A0A0D9SB90 (Ribosome assembly factor mrt4), Chlorocebus sabaeus

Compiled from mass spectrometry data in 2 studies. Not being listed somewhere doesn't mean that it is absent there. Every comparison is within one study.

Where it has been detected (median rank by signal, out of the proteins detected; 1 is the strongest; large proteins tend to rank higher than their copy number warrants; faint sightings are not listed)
• Vero E6 cells (Chlorocebus sabaeus with Severe acute respiratory syndrome coronavirus 2)	no. 2700 of 6100 (1 study)
• Vero E6 cells	no. 2900 of 6100 (1 study)
• COS-7 cells	no. 5400 of 7900 (1 study)